**Gallus gallus ARHGAP35 Rho GTPase activating protein 35**

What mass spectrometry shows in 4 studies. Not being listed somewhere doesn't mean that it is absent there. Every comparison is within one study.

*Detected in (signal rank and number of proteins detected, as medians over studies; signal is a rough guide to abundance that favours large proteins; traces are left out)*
liver	rank 760 of 5300 (1 study)
chondrogenic micromass culture	rank 1400 of 5900 (1 study)
brain	rank 1900 of 6300 (1 study)
bursa of Fabricius (Gallus gallus with Reticuloendotheliosis virus)	rank 3000 of 5600 (1 study)

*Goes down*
chondrogenic micromass cultures from chicken embryonic limb bud chondroprogenitor cells | day 15 vs day 1 of chondrogenic culture | 3.1x (n=3)